Title: Neurospora crassa mrp-10 (Small ribosomal subunit protein uS10m)

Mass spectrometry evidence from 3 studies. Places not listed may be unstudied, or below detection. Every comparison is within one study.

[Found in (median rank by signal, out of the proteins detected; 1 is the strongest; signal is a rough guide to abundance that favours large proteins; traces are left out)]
  cultured cells  rank 1100 of 3200 (2 studies, 910 to 1300)
  mycelium  rank 1200 of 3600 (1 study)
  conidia  rank 1600 of 3600 (1 study)